# MDC1 Mediator of DNA damage checkpoint 1 in Chlorocebus sabaeus

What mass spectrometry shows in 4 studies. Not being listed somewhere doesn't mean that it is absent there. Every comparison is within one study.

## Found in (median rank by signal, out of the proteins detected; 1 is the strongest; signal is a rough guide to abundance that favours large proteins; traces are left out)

• Vero E6 cells | rank 1600 of 5100 (2 studies, 1400 to 1800)
• Vero E6 cells (Chlorocebus sabaeus with Severe acute respiratory syndrome coronavirus 2) | rank 2000 of 4400 (3 studies, 1600 to 2400)
• COS-7 cells | rank 3000 of 7900 (1 study)